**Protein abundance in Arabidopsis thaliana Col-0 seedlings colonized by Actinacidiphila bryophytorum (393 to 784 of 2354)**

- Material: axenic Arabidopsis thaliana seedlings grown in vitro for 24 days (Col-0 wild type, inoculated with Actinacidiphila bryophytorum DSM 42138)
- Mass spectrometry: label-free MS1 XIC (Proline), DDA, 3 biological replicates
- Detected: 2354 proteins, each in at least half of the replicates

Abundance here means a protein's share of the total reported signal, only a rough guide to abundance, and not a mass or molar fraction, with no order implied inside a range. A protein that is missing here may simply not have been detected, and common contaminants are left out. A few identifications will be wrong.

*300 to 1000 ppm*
- ACO1 Aconitate hydratase 1 [Q42560]
- ACO3 Aconitate hydratase 3, mitochondrial [Q9SIB9]
- AED3 Aspartyl protease AED3 [O04496]
- AER NADPH-dependent oxidoreductase 2-alkenal reductase [Q39172]
- AHA1 ATPase 1, plasma membrane-type [P20649]
- AHA2 ATPase 2, plasma membrane-type [P19456]
- ALDH11A3 NADP-dependent glyceraldehyde-3-phosphate dehydrogenase [Q1WIQ6]
- ASP2 Aspartate aminotransferase, cytoplasmic isozyme 1 [P46645]
- At1g08880 Probable histone H2AXa [O04848]
- At1g14810 semialdehyde dehydrogenase family protein [AT1G14810]
- At1g29880 Glycine--tRNA ligase, mitochondrial 1 [O23627]
- At1g51060 Probable histone H2A.1 [Q9C681]
- At1g67280 Probable lactoylglutathione lyase, chloroplastic [Q8W593]
- At1g71500 Rieske (2Fe-2S) domain-containing protein [AT1G71500]
- At1g76160 SKU5 similar 5 [AT1G76160]
- At1g78820 EP1-like glycoprotein 1 [Q9ZVA1]
- At1g78850 EP1-like glycoprotein 3 [Q9ZVA4]
- At2g20420 Succinate--CoA ligase [ADP-forming] subunit beta, mitochondrial [O82662]
- At3g15360 Thioredoxin M4, chloroplastic [Q9SEU6]
- At3g54400 Eukaryotic aspartyl protease family protein [AT3G54400]
- At4g01870 tolB protein-related [AT4G01870]
- At4g23670 Polyketide cyclase/dehydrase and lipid transport superfamily protein [AT4G23670]
- At5g14590 Isocitrate dehydrogenase [NADP], chloroplastic/mitochondrial [Q8LPJ5]
- At5g26280 TRAF-like family protein [AT5G26280]
- At5g58330 Malate dehydrogenase [NADP], chloroplastic [Q8H1E2]
- CAD4 Cinnamyl alcohol dehydrogenase 4 [P48523]
- CARB Carbamoyl phosphate synthase arginine-specific large chain, chloroplastic [Q42601]
- CHC1 Clathrin heavy chain 1 [Q0WNJ6]
- CPX1 Coproporphyrinogen-III oxidase 1, chloroplastic [Q9LR75]
- CURT1A Protein CURVATURE THYLAKOID 1A, chloroplastic [O04616]
- CYP38 Peptidyl-prolyl cis-trans isomerase CYP38, chloroplastic [Q9SSA5]
- DAP LL-diaminopimelate aminotransferase, chloroplastic [Q93ZN9]
- DHAR1 Glutathione S-transferase DHAR1, mitochondrial [Q9FWR4]
- DHAR3 Glutathione S-transferase DHAR3, chloroplastic [Q8LE52]
- DTC Mitochondrial dicarboxylate/tricarboxylate transporter DTC [Q9C5M0]
- FLA8 Fasciclin-like arabinogalactan protein 8 [O22126]
- GEP Probable glutamyl endopeptidase, chloroplastic [Q8VZF3]
- GLN1-3 Glutamine synthetase cytosolic isozyme 1-3 [Q9LVI8]
- GRF10 14-3-3-like protein GF14 epsilon [P48347]
- GRF7 14-3-3-like protein GF14 nu [Q96300]
- GSH1 Glutamate--cysteine ligase, chloroplastic [P46309]
- HACL 2-hydroxyacyl-CoA lyase [Q9LF46]
- HCF244 Protein HIGH CHLOROPHYLL FLUORESCENCE PHENOTYPE 244, chloroplastic [O65502]
- HEME2 Uroporphyrinogen decarboxylase 2, chloroplastic [O22886]
- HOL1 Thiocyanate methyltransferase 1 [Q0WP12]
- HSP70-14 Heat shock 70 kDa protein 14 [Q9S7C0]
- HSP70-15 Heat shock 70 kDa protein 15 [F4HQD4]
- HSP70-9 Heat shock 70 kDa protein 9, mitochondrial [Q8GUM2]
- HSP90-7 Endoplasmin homolog [Q9STX5]
- HTR4 Histone H3.3 [P59169]
- MOD1 Enoyl-[acyl-carrier-protein] reductase [NADH], chloroplastic [Q9SLA8]
- MPPbeta Probable mitochondrial-processing peptidase subunit beta, mitochondrial [Q42290]
- MPT3 Mitochondrial phosphate carrier protein 3, mitochondrial [Q9FMU6]
- MSR4 Peptide methionine sulfoxide reductase A4, chloroplastic [P54150]
- MTHFR1 Methylenetetrahydrofolate reductase (NADH) 1 [Q9SE60]
- NADP-ME2 NADP-dependent malic enzyme 2 [Q9LYG3]
- NDPK3 Nucleoside diphosphate kinase III, chloroplastic/mitochondrial [O49203]
- NSP1 Thiohydroximate-O-sulfate sulfur/sulfate-lyase (nitrile-forming) NSP1 [Q9SDM9]
- PBP1 PYK10-binding protein 1 [O04314]
- PCAP1 Plasma membrane-associated cation-binding protein 1 [Q96262]
- PDIL1-1 Protein disulfide isomerase-like 1-1 [Q9XI01]
- PED1 3-ketoacyl-CoA thiolase 2, peroxisomal [Q56WD9]
- PER34 Peroxidase 34 [Q9SMU8]
- PGM2 Probable 2,3-bisphosphoglycerate-independent phosphoglycerate mutase 2 [Q9M9K1]
- PIP1-1 Aquaporin PIP1-1 [P61837]
- PIP1-2 Aquaporin PIP1-2 [Q06611]
- PIP1-3 Aquaporin PIP1-3 [Q08733]
- PMDH1 Malate dehydrogenase 1, peroxisomal [O82399]
- POP2 Gamma-aminobutyrate transaminase POP2, mitochondrial [Q94CE5]
- PSBR Photosystem II 10 kDa polypeptide, chloroplastic [P27202]
- RABD2C Ras-related protein RABD2c [Q9SEH3]
- RPL13AA Large ribosomal subunit protein uL13z [Q9SFU1]
- RPL13B Large ribosomal subunit protein eL13z [P41127]
- rpl14 Large ribosomal subunit protein uL14c [P56792]
- RPL15 Large ribosomal subunit protein uL15c [P25873]
- RPL18AD Large ribosomal subunit protein eL20w [Q8L7K0]
- RPS13 Small ribosomal subunit protein uS13c [P42732]
- RPS15D Small ribosomal subunit protein uS19x [Q9FY64]
- RPS20B Small ribosomal subunit protein uS10y [Q9STY6]
- RPS26B Small ribosomal subunit protein eS26z [Q8LPJ7]
- RPS2D Small ribosomal subunit protein uS5w [Q9SCM3]
- rps8 Small ribosomal subunit protein uS8c [P56801]
- RPS9 Small ribosomal subunit protein uS9c [Q9XJ27]
- RPS9B Small ribosomal subunit protein uS4z [Q9LXG1]
- RRF Ribosome-recycling factor, chloroplastic [Q9M1X0]
- SAMN05216251_103160 Histidine kinase-, DNA gyrase B-, and HSP90-like ATPase [A0A1I2AN30] from Actinacidiphila bryophytorum
- SDH Sorbitol dehydrogenase [Q9FJ95]
- TRX3 Thioredoxin H3 [Q42403]
- TUBB7 Tubulin beta-7 chain [P29515]
- VDAC3 Mitochondrial outer membrane protein porin 3 [Q9SMX3]
- VHA-H V-type proton ATPase subunit H [Q9LX65]
- WIN1 Acetylornithine aminotransferase, chloroplastic/mitochondrial [Q9M8M7]

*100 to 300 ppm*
- ACLB-1 ATP-citrate synthase beta chain protein 1 [Q9C522]
- ACLB-2 ATP-citrate synthase beta chain protein 2 [Q9FGX1]
- ACR11 ACT domain-containing protein ACR11 [Q9FZ47]
- ACT5 Putative actin-5 [Q8RYC2]
- ADF3 Actin-depolymerizing factor 3 [Q9ZSK4]
- AHA5 ATPase 5, plasma membrane-type [Q9SJB3]
- AKR4C8 Aldo-keto reductase family 4 member C8 [O80944]
- ALAAT1 Alanine aminotransferase 1, mitochondrial [F4I7I0]
- ALATS Alanine--tRNA ligase [P36428]
- ALDH5F1 Succinate-semialdehyde dehydrogenase, mitochondrial [Q9SAK4]
- ALDH7B4 Aldehyde dehydrogenase family 7 member B4 [Q9SYG7]
- AOC2 Allene oxide cyclase 2, chloroplastic [Q9LS02]
- APA1 Aspartic proteinase A1 [O65390]
- APM1 Aminopeptidase M1 [Q8VZH2]
- APS2 ATP sulfurylase 2 [Q43870]
- APS3 ATP-sulfurylase 3, chloroplastic [O23324]
- APT1 Adenine phosphoribosyltransferase 1, chloroplastic [P31166]
- APX3 L-ascorbate peroxidase 3 [Q42564]
- APXS L-ascorbate peroxidase S, chloroplastic/mitochondrial [Q42592]
- ASN2 Asparagine synthetase [glutamine-hydrolyzing] 2 [Q9LV77]
- ASP1 Aspartate aminotransferase, mitochondrial [P46643]
- At1g03680 Thioredoxin M1, chloroplastic [O48737]
- At1g04420 NAD(P)-linked oxidoreductase superfamily protein [AT1G04420]
- At1g09310 Protein of unknown function, DUF538 [AT1G09310]
- At1g12230 Aldolase superfamily protein [AT1G12230]
- At1g17220 Translation initiation factor IF-2, chloroplastic [Q9SHI1]
- At1g24360 3-oxoacyl-[acyl-carrier-protein] reductase, chloroplastic [P33207]
- At1g29670 GDSL esterase/lipase At1g29670 [Q9C7N4]
- At1g30230 Elongation factor 1-delta 1 [P48006]
- At1g41830 SKU5-similar 6 [AT1G41830]
- At1g52510 alpha/beta-Hydrolases superfamily protein [AT1G52510]
- At1g62780 unknown protein [AT1G62780]
- At1g66430 Probable fructokinase-6, chloroplastic [Q9C524]
- At1g75040 Pathogenesis-related protein 5 [P28493]
- At1g75280 Isoflavone reductase homolog P3 [P52577]
- At2g19940 Probable N-acetyl-gamma-glutamyl-phosphate reductase, chloroplastic [Q93Z70]
- At2g27680 NAD(P)-linked oxidoreductase superfamily protein [AT2G27680]
- At2g31390 Probable fructokinase-1 [Q9SID0]
- At2g34460 Uncharacterized protein At2g34460, chloroplastic [Q8H124]
- At2g35410 RNA-binding (RRM/RBD/RNP motifs) family protein [AT2G35410]
- At2g36580 Pyruvate kinase family protein [AT2G36580]
- At2g45180 Bifunctional inhibitor/lipid-transfer protein/seed storage 2S albumin superfamily protein [AT2G45180]
- At3g08740 elongation factor P (EF-P) family protein [AT3G08740]
- At3g11930 Adenine nucleotide alpha hydrolases-like superfamily protein [AT3G11930]
- At3g12390 Nascent polypeptide-associated complex subunit alpha-like protein 1 [Q9LHG9]
- At3g16530 Lectin-like protein At3g16530 [Q9LK72]
- At3g24170 Glutathione reductase, cytosolic [P48641]
- At3g52990 Pyruvate kinase family protein [AT3G52990]
- At3g58140 Phenylalanine--tRNA ligase, chloroplastic/mitochondrial [Q94K73]
- At3g62120 Proline--tRNA ligase, cytoplasmic [Q9M1R2]
- At4g02530 Thylakoid lumenal 16.5 kDa protein, chloroplastic [O22773]
- At4g16260 Probable glucan endo-1,3-beta-glucosidase At4g16260 [Q8VZJ2]
- At4g18810 NAD(P)-binding Rossmann-fold superfamily protein [AT4G18810]
- At4g19880 Glutathione S-transferase family protein [AT4G19880]
- At4g24830 Argininosuccinate synthase, chloroplastic [Q9SZX3]
- At4g34450 Coatomer subunit gamma [Q0WW26]
- At5g07030 Eukaryotic aspartyl protease family protein [AT5G07030]
- At5g13850 Nascent polypeptide-associated complex subunit alpha-like protein 3 [Q6ICZ8]
- At5g19440 NAD(P)-binding Rossmann-fold superfamily protein [AT5G19440]
- At5g19510 Elongation factor 1-beta 2 [Q9SCX3]
- At5g24490 30S ribosomal protein, putative [AT5G24490]
- At5g38660 acclimation of photosynthesis to environment [AT5G38660]
- At5g66530 Galactose mutarotase-like superfamily protein [AT5G66530]
- ATPC ATP synthase subunit gamma, mitochondrial [Q96250]
- AXS1 UDP-D-apiose/UDP-D-xylose synthase 1 [Q9ZUY6]
- AXS2 UDP-D-apiose/UDP-D-xylose synthase 2 [Q9SGE0]
- BCA4 Beta carbonic anhydrase 4 [Q94CE4]
- BGAL1 Beta-galactosidase 1 [Q9SCW1]
- BOU Mitochondrial carnitine/acylcarnitine carrier-like protein [Q93XM7]
- BTR1 Protein BTR1 [Q9LZ82]
- CAC2 Biotin carboxylase, chloroplastic [O04983]
- CAD9 Probable cinnamyl alcohol dehydrogenase 9 [P42734]
- CBSX3 CBS domain-containing protein CBSX3, mitochondrial [Q9LEV3]
- CCT1 T-complex protein 1 subunit alpha [P28769]
- CCT6A T-complex protein 1 subunit zeta 1 [Q9M888]
- CCT7 T-complex protein 1 subunit eta [Q9SF16]
- CGS1 Cystathionine gamma-synthase 1, chloroplastic [P55217]
- CHC2 Clathrin heavy chain 2 [Q0WLB5]
- CHLD Magnesium-chelatase subunit ChlD, chloroplastic [Q9SJE1]
- CHLH Magnesium-chelatase subunit ChlH, chloroplastic [Q9FNB0]
- CHLM Magnesium protoporphyrin IX methyltransferase, chloroplastic [Q9SW18]
- CLPB3 Chaperone protein ClpB3, chloroplastic [Q9LF37]
- CLPB4 Chaperone protein ClpB4, mitochondrial [Q8VYJ7]
- CLPD Chaperone protein ClpD, chloroplastic [P42762]
- CLPP5 ATP-dependent Clp protease proteolytic subunit 5, chloroplastic [Q9S834]
- CLPR2 ATP-dependent Clp protease proteolytic subunit-related protein 2, chloroplastic [Q9XJ36]
- CLPT1 ATP-dependent Clp protease ATP-binding subunit CLPT1, chloroplastic [Q93WL3]
- CLPT2 ATP-dependent Clp protease ATP-binding subunit CLPT2, chloroplastic [Q8GW78]
- CNX1 Calnexin homolog 1 [P29402]
- CP33 RNA-binding protein CP33, chloroplastic [Q39061]
- CPN60B4 Chaperonin 60 subunit beta 4, chloroplastic [Q9C667]
- CRT1 Calreticulin-1 [O04151]
- CRT2 Calreticulin-2 [Q38858]
- CSY4 Citrate synthase 4, mitochondrial [P20115]
- CYOP Probable cytosolic oligopeptidase A [Q949P2]
- CYP18-3 Peptidyl-prolyl cis-trans isomerase CYP18-3 [P34790]
- CYP19-3 Peptidyl-prolyl cis-trans isomerase CYP19-3 [Q38867]
- CYP73A5 Trans-cinnamate 4-monooxygenase [P92994]
- DIM Delta(24)-sterol reductase [Q39085]
- DIT1 Dicarboxylate transporter 1, chloroplastic [Q9LXV3]
- DIT2-1 Dicarboxylate transporter 2.1, chloroplastic [Q9FMF7]
- DXR 1-deoxy-D-xylulose 5-phosphate reductoisomerase, chloroplastic [Q9XFS9]
- EBP1 ERBB-3 BINDING PROTEIN 1 [Q96327]
- ELF5A-1 Eukaryotic translation initiation factor 5A-1 [Q9XI91]
- EMB1144 Chorismate synthase, chloroplastic [P57720]
- EMB2360 Glutathione reductase, chloroplastic [P42770]
- EMB3003 Dihydrolipoyllysine-residue acetyltransferase component 5 of pyruvate dehydrogenase complex, chloroplastic [Q9C8P0]
- EMB86 Alanine--tRNA ligase, chloroplastic/mitochondrial [Q9FFC7]
- ENODL2 Early nodulin-like protein 2 [Q9T076]
- FFC Signal recognition particle subunit SRP54, chloroplastic [P37107]
- FKBP13 Peptidyl-prolyl cis-trans isomerase FKBP13, chloroplastic [Q9SCY2]
- FQR1 NAD(P)H dehydrogenase (quinone) FQR1 [Q9LSQ5]
- GAD2 Glutamate decarboxylase 2 [Q42472]
- GASA1 Gibberellin-regulated protein 1 [P46689]
- GDH3 Glycine cleavage system H protein 3, mitochondrial [Q9LQL0]
- GLL22 GDSL esterase/lipase 22 [Q1H583]
- GLL23 Inactive GDSL esterase/lipase-like protein 23 [Q8W4H8]
- GLN1-1 Glutamine synthetase cytosolic isozyme 1-1 [Q56WN1]
- GLT1 Glutamate synthase 1 [NADH], chloroplastic [Q9LV03]
- GLYR1 Glyoxylate/succinic semialdehyde reductase 1 [Q9LSV0]
- GPX2 Probable glutathione peroxidase 2 [O04922]
- GRF11 14-3-3-like protein GF14 omicron [Q9S9Z8]
- GSH2 Glutathione synthetase, chloroplastic [P46416]
- GSL-OH Probable 2-oxoacid dependent dioxygenase [Q9SKK4]
- GSTF6 Glutathione S-transferase F6 [P42760]
- GSTF7 Glutathione S-transferase F7 [Q9SRY5]
- GSTL3 Glutathione S-transferase L3 [Q9LZ06]
- GSTU20 Glutathione S-transferase U20 [Q8L7C9]
- GSTU24 Glutathione S-transferase U24 [Q9SHH6]
- HIR3 Hypersensitive-induced response protein 3 [Q9SRH6]
- HSP90-6 Heat shock protein 90-6, mitochondrial [F4JFN3]
- IDH5 Isocitrate dehydrogenase [NAD] catalytic subunit 5, mitochondrial [Q945K7]
- IIL1 3-isopropylmalate dehydratase large subunit, chloroplastic [Q94AR8]
- IMDH1 3-isopropylmalate dehydrogenase 1, chloroplastic [Q9FMT1]
- IMDH2 3-isopropylmalate dehydrogenase 2, chloroplastic [P93832]
- IMDH3 3-isopropylmalate dehydrogenase 3, chloroplastic [Q9SA14]
- ISPG 4-hydroxy-3-methylbut-2-en-1-yl diphosphate synthase (ferredoxin), chloroplastic [F4K0E8]
- JAL34 Jacalin-related lectin 34 [O04310]
- JAL35 Jacalin-related lectin 35 [O04309]
- KAS1 3-oxoacyl-[acyl-carrier-protein] synthase I, chloroplastic [P52410]
- LAP3 Leucine aminopeptidase 3, chloroplastic [Q8RX72]
- LEC Lectin-like protein LEC [Q9LJR2]
- LHCA1 Chlorophyll a-b binding protein 6, chloroplastic [Q01667]
- LHCB4.3 Chlorophyll a-b binding protein CP29.3, chloroplastic [Q9S7W1]
- LTA2 Dihydrolipoyllysine-residue acetyltransferase component 4 of pyruvate dehydrogenase complex, chloroplastic [Q9SQI8]
- MET1 Protein MET1, chloroplastic [Q94BS2]
- ML3 MD-2-related lipid-recognition protein 3 [Q9FF98]
- MLP328 MLP-like protein 328 [Q9ZVF3]
- MPPalpha1 Probable mitochondrial-processing peptidase subunit alpha-1, mitochondrial [Q9ZU25]
- MTHFR2 Methylenetetrahydrofolate reductase (NADH) 2 [O80585]
- NDPK2 Nucleoside diphosphate kinase II, chloroplastic [O64903]
- NIA2 Nitrate reductase [NADH] 2 [P11035]
- NIT2 Nitrilase 2 [P32962]
- NIT3 Nitrilase 3 [P46010]
- NSP4 Thiohydroximate-O-sulfate sulfur/sulfate-lyase (nitrile-forming) NSP4 [O04316]
- NTF2B Nuclear transport factor 2B [Q9C7F5]
- NTRC NADPH-dependent thioredoxin reductase 3 [O22229]
- OASC Cysteine synthase, mitochondrial [Q43725]
- OMT1 Flavone 3'-O-methyltransferase 1 [Q9FK25]
- OOP Organellar oligopeptidase A, chloroplastic/mitochondrial [Q94AM1]
- OPR2 12-oxophytodienoate reductase 2 [Q8GYB8]
- OVA6 Proline--tRNA ligase, chloroplastic/mitochondrial [Q9FYR6]
- P23-1 Co-chaperone protein p23-1 [Q8L7U4]
- PAA1 Proteasome subunit alpha type-6-A [O81146]
- PAA2 Proteasome subunit alpha type-6-B [O81147]
- PAC1 Proteasome subunit alpha type-4-A [O81148]
- PAD1 Proteasome subunit alpha type-7-A [P30186]
- PAD2 Proteasome subunit alpha type-7-B [O24616]
- PAE11 Pectin acetylesterase 11 [Q9FH82]
- PAP13 Probable plastid-lipid-associated protein 13, chloroplastic [Q8S9M1]
- PAP3 Probable plastid-lipid-associated protein 3, chloroplastic [O82291]
- PAP4 Probable plastid-lipid-associated protein 4, chloroplastic [Q9LU85]
- PATL2 Patellin-2 [Q56ZI2]
- PBA1 Proteasome subunit beta type-6 [Q8LD27]
- PDH-E1 ALPHA Pyruvate dehydrogenase E1 component subunit alpha-3, chloroplastic [O24457]
- PDIL2-1 Protein disulfide-isomerase like 2-1 [O22263]
- PER32 Peroxidase 32 [Q9LHB9]
- PER45 Peroxidase 45 [Q96522]
- petD Cytochrome b6-f complex subunit 4 [P56774]
- PEX11C Peroxisomal membrane protein 11C [Q9LQ73]
- PEX11D Peroxisomal membrane protein 11D [O80845]
- PEX11E Peroxisomal membrane protein 11E [Q84JW1]
- PGDH3 D-3-phosphoglycerate dehydrogenase 3, chloroplastic [Q9LT69]
- PGI1 Glucose-6-phosphate isomerase 1, chloroplastic [Q8H103]
- PHB3 Prohibitin-3, mitochondrial [O04331]
- PHS2 Alpha-glucan phosphorylase 2, cytosolic [Q9SD76]
- PIP1-5 Probable aquaporin PIP1-5 [Q8LAA6]
- PIP2-1 Aquaporin PIP2-1 [P43286]
- PIP2-2 Aquaporin PIP2-2 [P43287]
- PKP1 Plastidial pyruvate kinase 1, chloroplastic [Q9LIK0]
- PKP2 Plastidial pyruvate kinase 2 [Q9FLW9]
- PKP3 Plastidial pyruvate kinase 3, chloroplastic [Q93Z53]
- PLAT1 PLAT domain-containing protein 1 [O65660]
- PLAT2 PLAT domain-containing protein 2 [Q9SIE7]
- PPL1 PsbP-like protein 1, chloroplastic [P82538]
- PRF2 Profilin-2 [Q42418]
- PRXIIB Peroxiredoxin-2B [Q9XEX2]
- PRXIIF Peroxiredoxin-2F, mitochondrial [Q9M7T0]
- psaC Photosystem I iron-sulfur center [P62090]
- PSAH1 Photosystem I reaction center subunit VI-1, chloroplastic [Q9SUI7]
- PSAH2 Photosystem I reaction center subunit VI-2, chloroplastic [Q9SUI6]
- PSB27-1 Photosystem II repair protein PSB27-H1, chloroplastic [Q9LR64]
- PUMP1 Mitochondrial uncoupling protein 1 [O81845]
- PURA Adenylosuccinate synthetase, chloroplastic [Q96529]
- RABA1G Ras-related protein RABA1g [Q9LK99]
- RABD2B Ras-related protein RABD2b [Q9FPJ4]
- RABE1C Ras-related protein RABE1c [P28186]
- RABG3C Ras-related protein RABG3c [Q9LW76]
- RABG3E Ras-related protein RABG3e [Q9XI98]
- RABG3F Ras-related protein RABG3f [Q9LS94]
- RABH1B Ras-related protein RABH1b [O80501]
- RACK1B Small ribosomal subunit protein RACK1y [Q9C4Z6]
- RACK1C Small ribosomal subunit protein RACK1x [Q9LV28]
- RFS6 Probable galactinol--sucrose galactosyltransferase 6 [Q8RX87]
- RGGC RGG repeats nuclear RNA binding protein C [Q9LVT8]
- RIDA Reactive Intermediate Deaminase A, chloroplastic [Q94JQ4]
- RPL10AA Large ribosomal subunit protein uL1z [Q8VZB9]
- RPL10AB Large ribosomal subunit protein uL1y [P59230]
- rpl16 Large ribosomal subunit protein uL16c [P56793]
- RPL18 Large ribosomal subunit protein uL18c [Q9SX68]
- RPL18AC Large ribosomal subunit protein eL20x [Q9LUD4]
- RPL19A Large ribosomal subunit protein eL19x [Q9SRX2]
- RPL19C Large ribosomal subunit protein eL19y [P49693]
- RPL21 Large ribosomal subunit protein bL21c [P51412]
- rpl22 Large ribosomal subunit protein uL22c [P56795]
- RPL24 Large ribosomal subunit protein uL24c [P92959]
- RPL24A Large ribosomal subunit protein eL24z [Q42347]
- RPL26A Large ribosomal subunit protein uL24z [P51414]
- RPL27AB Large ribosomal subunit protein uL15y [Q9LR33]
- RPL27C Large ribosomal subunit protein eL27x [P51419]
- RPL28A Large ribosomal subunit protein eL28z [O82204]
- RPL28C Large ribosomal subunit protein eL28y [Q9M0E2]
- RPL30B Large ribosomal subunit protein eL30y [Q8VZ19]
- RPL30C Large ribosomal subunit protein eL30x [Q9LSA3]
- RPL34C Large ribosomal subunit protein eL34x [Q9LJW6]
- RPL36B Large ribosomal subunit protein eL36y [Q9M352]
- RPL36C Large ribosomal subunit protein eL36x [Q9LZ57]
- RPL7D Large ribosomal subunit protein uL30w [Q9LHP1]
- RPL9D Large ribosomal subunit protein uL6x [Q9SZX9]
- RPN1A 26S proteasome non-ATPase regulatory subunit 2 homolog A [Q9SIV2]
- RPN6 26S proteasome non-ATPase regulatory subunit 11 homolog [Q9LP45]
- RPS10 Small ribosomal subunit protein uS10c [Q9LK61]
- RPS10A Small ribosomal subunit protein eS10z [Q9SW09]
- RPS10B Small ribosomal subunit protein eS10y [Q9FFS8]
- rps11 Small ribosomal subunit protein uS11c [P56802]
- RPS11A Small ribosomal subunit protein uS17z [P16181]
- RPS12A Small ribosomal subunit protein eS12z [Q9S9P1]
- RPS12C Small ribosomal subunit protein eS12y [Q9SKZ3]
- rps15 Small ribosomal subunit protein uS15c [P56805]
- RPS15A Small ribosomal subunit protein uS19u [Q08112]
- RPS17B Small ribosomal subunit protein eS17y [Q9SJ36]
- rps18 Small ribosomal subunit protein bS18c [P56807]
- RPS19A Small ribosomal subunit protein eS19z [Q9SGA6]
- RPS19B Small ribosomal subunit protein eS19y [Q9LF30]
- RPS19C Small ribosomal subunit protein eS19x [Q9FNP8]
- RPS20 Small ribosomal subunit protein bS20c [Q9ASV6]
- RPS23A Small ribosomal subunit protein uS12z [Q9SF35]
- RPS24A Small ribosomal subunit protein eS24z [Q9SS17]
- RPS25B Small ribosomal subunit protein eS25y [Q9SIK2]
- RPS25E Small ribosomal subunit protein eS25w [Q9T029]
- RPS27A Small ribosomal subunit protein eS27z [O64650]
- RPS7A Small ribosomal subunit protein eS7z [Q9C514]
- RPT2B 26S proteasome regulatory subunit 4 homolog B [Q9SL67]
- RPT3 26S proteasome regulatory subunit 6B homolog [Q9SEI4]
- RPT4B 26S proteasome regulatory subunit S10B homolog B [Q9MAK9]
- RPT5A 26S proteasome regulatory subunit 6A homolog A [Q9SEI2]
- RPT6A 26S proteasome regulatory subunit 8 homolog A [Q9C5U3]
- SBP1 Selenium-binding protein 1 [O23264]
- SBP2 Selenium-binding protein 2 [Q93WN0]
- SDH1-1 Succinate dehydrogenase [ubiquinone] flavoprotein subunit 1, mitochondrial [O82663]
- SECA1 Protein translocase subunit SECA1, chloroplastic [Q9SYI0]
- SFGH S-formylglutathione hydrolase [Q8LAS8]
- SPDSYN1 Spermidine synthase 1 [Q9ZUB3]
- SPDSYN2 Spermidine synthase 2 [O48661]
- SSU1 3-isopropylmalate dehydratase small subunit 1 [Q9ZW85]
- SVR3 Putative elongation factor TypA-like SVR3, chloroplastic [F4K410]
- THFS Formate--tetrahydrofolate ligase [Q9SPK5]
- TIC110 Protein TIC110, chloroplastic [Q8LPR9]
- TIC55 Protein TIC 55, chloroplastic [Q9SK50]
- TIF3B1 Eukaryotic translation initiation factor 3 subunit B [Q9C5Z1]
- TIF3E1 Eukaryotic translation initiation factor 3 subunit E [Q9C5Z3]
- TOC75-3 Protein TOC75-3, chloroplastic [Q9STE8]
- TRXM2 Thioredoxin M2, chloroplastic [Q9SEU8]
- TS1 Threonine synthase 1, chloroplastic [Q9S7B5]
- TSN1 Ribonuclease TUDOR 1 [Q8VZG7]
- TUBA1 Tubulin alpha-1 chain [P11139]
- UBA1 Ubiquitin-activating enzyme E1 1 [P93028]
- UGD2 UDP-glucose 6-dehydrogenase 2 [Q9LIA8]
- UGD3 UDP-glucose 6-dehydrogenase 3 [Q9LF33]
- UGD4 UDP-glucose 6-dehydrogenase 4 [Q9FM01]
- UGT75B1 UDP-glycosyltransferase 75B1 [Q9LR44]
- VAMP721 Vesicle-associated membrane protein 721 [Q9ZTW3]
- VDAC2 Mitochondrial outer membrane protein porin 2 [Q9FJX3]
- VHA-a3 V-type proton ATPase subunit a3 [Q8W4S4]
- VHA-C V-type proton ATPase subunit C [Q9SDS7]
- VIPP1 Membrane-associated protein VIPP1, chloroplastic [O80796]
- VTE3 2-methyl-6-phytyl-1,4-hydroquinone methyltransferase, chloroplastic [Q9LY74]
- XTH24 Xyloglucan endotransglucosylase/hydrolase protein 24 [P24806]
- XYLA Xylose isomerase [Q9FKK7]
- YchF1 Obg-like ATPase 1 [Q9SA73]